Mutant IDH1 versus IDH1 wild-type mouse glioblastoma neurospheres: positive-mode metabolites

Mouse glioblastoma neurosphere cultures carrying the same engineered driver lesions, with (NPAI) or without (NPA) mutant IDH1, were compared by untargeted reversed-phase LC-MS in positive ion mode. Mutant IDH1 produces 2-hydroxyglutarate, an oncometabolite that alters chromatin and metabolism by inhibiting 2-oxoglutarate-dependent enzymes.

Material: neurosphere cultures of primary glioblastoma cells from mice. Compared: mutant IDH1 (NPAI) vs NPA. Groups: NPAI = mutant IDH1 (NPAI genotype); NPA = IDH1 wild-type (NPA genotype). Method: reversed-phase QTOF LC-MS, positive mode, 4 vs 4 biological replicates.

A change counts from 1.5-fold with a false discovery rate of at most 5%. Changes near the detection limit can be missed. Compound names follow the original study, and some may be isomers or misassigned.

Of 92 compounds compared, 3 were higher and 6 lower in “NPAI” than in “NPA”.

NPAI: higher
- Creatine | 4.8x, 2/2 agree
- Desmosterol | 2.8x, 4/4 agree
- PE 16:0_16:0 | 2.8x, 4/4 agree

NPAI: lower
- Glycerophosphocholine | 2.6x, 4/4 agree
- Xanthine | 2.2x, 2/2 agree
- N-Acetylglucosamine | 2x, 4/4 agree
- Isobutyrylcarnitine (tentative) | 1.9x, 4/4 agree
- Proline | 1.6x, 4/4 agree

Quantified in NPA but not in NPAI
- Sphingosine | 4/4 replicates

Creatine and the cholesterol precursor desmosterol are higher in the IDH1-mutant cells, while glycerophosphocholine, proline and xanthine are lower. Sphingosine was not detected in the mutant cells. The two genotypes come from separately derived tumour cultures, so part of the difference may be specific to each culture rather than to IDH1.